ADP-ribosylation factor-like protein 8B (I79_004655) in Cricetulus griseus

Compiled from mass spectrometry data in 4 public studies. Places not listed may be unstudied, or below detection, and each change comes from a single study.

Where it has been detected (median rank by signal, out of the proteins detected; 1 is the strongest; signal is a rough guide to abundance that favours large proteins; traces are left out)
* CHO-K1 cells  rank 1900 of 4400 (3 studies, 980 to 2400)
* CHO-K1GS cells  rank 3000 of 4700 (1 study)

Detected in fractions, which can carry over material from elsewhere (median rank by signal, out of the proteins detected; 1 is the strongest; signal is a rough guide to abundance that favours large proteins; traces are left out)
* CHO cells, subcellular fractions pooled  rank 790 of 4600 (1 study)